Title: HSPB6, Heat shock protein beta-6, Homo sapiens (entries 1 to 175 of 350)

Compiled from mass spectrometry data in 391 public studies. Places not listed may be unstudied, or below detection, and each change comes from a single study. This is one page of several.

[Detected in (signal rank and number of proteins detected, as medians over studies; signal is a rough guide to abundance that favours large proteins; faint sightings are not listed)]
cultured adipocytes; #21 of 6000 (1 study)
IMR-90 cells; #28 of 7500 (1 study)
synovial fibroblasts; #35 of 4100 (2 studies, 24 to 46)
type 1 skeletal muscle fibers; #40 of 1900 (1 study)
brown adipocytes; #53 of 3100 (1 study)
interventricular septum; #79 of 5400 (1 study)
urinary bladder; #78 of 4600 (1 study)
coronary artery smooth muscle cells; #90 of 3600 (2 studies, 77 to 100)
colon submucosa/wall; #85 of 3000 (1 study)
endometrial stromal cells; #56 of 1300 (1 study)
skeletal muscle fibers; #73 of 2200 (7 studies, 44 to 130)
left atrium; #130 of 5300 (1 study)
type 2 skeletal muscle fibers; #77 of 1900 (1 study)
visceral adipose tissue; #86 of 2300 (3 studies, 48 to 98)
muscle-tendon tissue; #110 of 3000 (1 study)
appendix; #92 of 2000 (1 study)
right ventricle myocardium; #110 of 2600 (1 study)
aortic smooth muscle cells; #150 of 5300 (1 study)
subcutaneous adipose tissue; #120 of 3100 (4 studies, 100 to 240)
left ventricle myocardium; #120 of 2700 (3 studies, 36 to 220)
myocardium; #120 of 2800 (1 study)
left ventricle; #160 of 5000 (5 studies, 100 to 320)
testicular peritubular cells; #120 of 2600 (2 studies, 97 to 140)
femoral artery; #140 of 3600 (1 study)
skeletal muscle; #110 of 2100 (17 studies, middle half 42 to 190)
soleus muscle; #180 of 4700 (2 studies, 34 to 320)
adrenal gland; #210 of 6300 (3 studies, 120 to 210)
neural retina; #76 of 810 (1 study)
pancreatic stellate cells; #100 of 1000 (1 study)
choroid plexus organoids; #250 of 6300 (1 study)
intestine; #150 of 2200 (1 study)
heart; #170 of 2800 (5 studies, 87 to 330)
adipose-derived stem cells; #180 of 3100 (1 study)
Tig120 fibroblasts; #200 of 3500 (1 study)
bone marrow mesenchymal stromal cells; #240 of 4800 (2 studies, 200 to 270)
heart left ventricle; #190 of 3100 (5 studies, 140 to 900)
infrarenal aorta; #190 of 2300 (1 study)
PANC-1 and stellate cell co-culture; #220 of 2200 (1 study)
hepatic stellate cells; #370 of 6400 (1 study)
melanoma tumor; #240 of 2700 (1 study)
anus; #240 of 2600 (1 study)
adipocytes; #290 of 3700 (2 studies, 140 to 440)
right atrial appendage; #300 of 3900 (1 study)
mammary gland; #150 of 950 (1 study)
skeletal muscle myotubes; #300 of 3400 (2 studies, 140 to 460)
carotid artery; #240 of 2200 (1 study)
breast; #240 of 1900 (5 studies, 200 to 670)
mature scar; #210 of 1400 (1 study)
Hs68 cells; #210 of 1200 (1 study)
skin fibroblasts; #410 of 4100 (8 studies, middle half 370 to 740)
intracranial artery; #130 of 420 (1 study)
coronary artery; #190 of 880 (1 study)
22Rv1 cells; #470 of 5200 (7 studies, 140 to 980)
prostate tumor orthograft (Homo sapiens with Mus musculus); #360 of 3000 (1 study)
motor cortex; #370 of 3000 (1 study)
ovary; #400 of 3600 (2 studies, 240 to 560)
thoracic aorta; #590 of 6800 (1 study)
decidua; #320 of 1900 (1 study)
right atrium; #540 of 5200 (2 studies, 220 to 850)
seminal vesicle; #330 of 1800 (1 study)
aortic valve; #480 of 3800 (1 study)
occipital artery; #520 of 4200 (1 study)
skeletal muscle interstitial fluid; #160 of 380 (1 study)
articular chondrocytes; #520 of 4000 (2 studies, 180 to 860)
fibroblasts; #580 of 4700 (3 studies, 170 to 4300)
foreskin fibroblasts; #470 of 3000 (3 studies, 140 to 4300)
epithelial cells; #460 of 2900 (1 study)
jejunal mucosa; #700 of 6400 (1 study)
temporal artery; #600 of 4200 (1 study)
cancer-associated fibroblasts; #760 of 6700 (2 studies, 390 to 1100)
lung; #520 of 3100 (9 studies, middle half 500 to 940)
HFF-1 cells (Homo sapiens with Monkeypox virus); #560 of 3000 (1 study)
colon; #670 of 4300 (9 studies, middle half 180 to 1400)
colon mucosa; #630 of 3700 (4 studies, 110 to 860)
WI-38 cells; #520 of 2500 (1 study)
adrenal medulla; #520 of 2400 (1 study)
paraganglioma; #630 of 3500 (1 study)
HFF-1 cells; #750 of 4700 (4 studies, 600 to 4100)
outer foreskin; #270 of 600 (1 study)
mitral valve; #610 of 3000 (1 study)
myoblasts (Homo sapiens with Zika virus); #650 of 3300 (1 study)
lentoid bodies; #1100 of 8700 (1 study)
retina; #730 of 4100 (2 studies, 320 to 1100)
cholangiocytes; #990 of 7500 (1 study)
umbilical artery; #260 of 500 (1 study)
placenta; #590 of 2500 (1 study)
H1975 cells; #660 of 3000 (1 study)
gastric tumor stroma; #480 of 1500 (1 study)
myoblasts; #710 of 3400 (1 study)
inner foreskin; #300 of 580 (1 study)
carotid atherosclerotic plaque; #690 of 3000 (2 studies, 380 to 1000)
pancreatic stroma; #570 of 2000 (1 study)
cardiac microtissue; #730 of 3300 (1 study)
glioblastoma; #870 of 4300 (4 studies, 380 to 1200)
white matter; #800 of 3600 (3 studies, 640 to 3400)
dermal fibroblasts; #970 of 5300 (10 studies, middle half 540 to 1300)
left atrial appendage; #620 of 2200 (1 study)
prostate; #680 of 2500 (5 studies, 78 to 2400)
fibroblastic foci; #600 of 2000 (2 studies, 570 to 640)
medulla oblongata; #760 of 2900 (1 study)
colorectal tumor; #810 of 3300 (3 studies, 710 to 2200)
HFF-1 cells (Homo sapiens with Human betaherpesvirus 5); #1000 of 5100 (1 study)
NCI-H1975 cells; #1300 of 7900 (1 study)
thyroid; #630 of 1900 (1 study)
pancreatic islets; #1100 of 5200 (2 studies, 840 to 1300)
dermal interstitial fluid; #450 of 900 (1 study)
meibomian gland carcinoma cells; #940 of 3800 (1 study)
cortex-derived Silk-Ovarioids; #370 of 580 (1 study)
cardiac fibroblasts; #890 of 3200 (2 studies, 160 to 1600)
tonsil; #970 of 3600 (2 studies, 400 to 1500)
epiretinal membrane; #550 of 1200 (1 study)
medulla-derived Silk-Ovarioids; #390 of 580 (1 study)
exocrine pancreas; #1300 of 6700 (1 study)
pancreatic tumor; #1200 of 5100 (4 studies, 800 to 3700)
synovial membrane; #1400 of 7000 (1 study)
lymph node perfusate; #640 of 1500 (1 study)
endometrium; #1100 of 4000 (1 study)
pancreatic tumor stroma; #760 of 1900 (1 study)
bone marrow mesenchymal progenitor cells; #1000 of 3500 (1 study)
bone marrow mesenchymal stem cells; #930 of 2900 (2 studies, 540 to 1300)
mesenchymal stem cells; #1000 of 3300 (3 studies, 600 to 1300)
inner limiting membrane; #470 of 670 (1 study)
myospheres; #940 of 2500 (1 study)
exocrine pancreas parenchyma; #940 of 2500 (1 study)
skull bone marrow; #1300 of 4300 (1 study)
SGBS preadipocytes; #990 of 2600 (1 study)
dermis; #820 of 1800 (2 studies, 370 to 1300)
thyroid gland; #1200 of 4100 (2 studies, 1000 to 1500)
pancreas; #1200 of 3600 (6 studies, 580 to 3900)
HPNE cells; #1400 of 4900 (1 study)
HFFF2 cells; #1600 of 6700 (1 study)
liver sinusoidal endothelial cells; #1700 of 6800 (1 study)
cartilage chondrocytes; #1100 of 3100 (1 study)
teratoma; #1200 of 3400 (1 study)
cytotrophoblast progenitor cells; #1100 of 2900 (1 study)
liver spheroids; #1600 of 5900 (1 study)
metastatic tumor; #970 of 2100 (1 study)
iris; #1100 of 2800 (1 study)
substantia nigra; #1500 of 4800 (3 studies, 730 to 2500)
rectal cancer; #1400 of 4000 (1 study)
brain; #1500 of 4700 (3 studies, 970 to 2300)
lung tumor; #1700 of 5700 (4 studies, 1200 to 3100)
2102Ep cells; #1300 of 3200 (1 study)
meninges; #1300 of 3100 (1 study)
menstrual blood-derived mesenchymal stem cells; #840 of 1300 (1 study)
kidney; #1400 of 3200 (7 studies, 640 to 2000)
myotubes; #1500 of 3700 (2 studies, 500 to 2400)
breast tumor; #1300 of 2900 (5 studies, 430 to 3100)
kidney cortex; #2000 of 6200 (1 study)
skin; #1500 of 3600 (8 studies, middle half 730 to 2300)
outer annulus fibrosus; #970 of 1500 (1 study)
olfactory bulb; #1300 of 2700 (1 study)
stem cell-derived cardiomyocyte aggregates; #1600 of 4000 (1 study)
lung alveoli; #1100 of 1700 (1 study)
glioblastoma tumor; #1500 of 3100 (1 study)
cardiac organoids; #2000 of 5200 (2 studies, 1400 to 2500)
amygdala; #1200 of 1700 (1 study)
iPSC-derived cardiomyocytes; #1900 of 4600 (4 studies, 810 to 3500)
MRC-5 cells; #1700 of 3600 (2 studies, 290 to 3100)
lymph node; #1300 of 2000 (1 study)
colon organoids; #2500 of 7500 (1 study)
trophectoderm stem cells; #1600 of 3000 (1 study)
kidney tubules; #2100 of 5000 (1 study)
kidney tubulointerstitium; #2400 of 6800 (1 study)
BeWo b30 cells; #1700 of 3400 (1 study)
liver metastasis; #2500 of 7000 (1 study)
trigeminal ganglion; #1500 of 2300 (1 study)
melanoma; #2400 of 6100 (2 studies, 1000 to 3800)
amnion; #1400 of 2100 (1 study)
esophagus; #2400 of 5800 (3 studies, 2200 to 2800)
pelvis bone marrow; #2400 of 5500 (1 study)
liver endothelial cells; #2900 of 8400 (1 study)
bile duct; #1700 of 2800 (2 studies, 280 to 3100)
high-grade glioma; #1600 of 2300 (1 study)
liver; #2300 of 4900 (11 studies, middle half 1800 to 2900)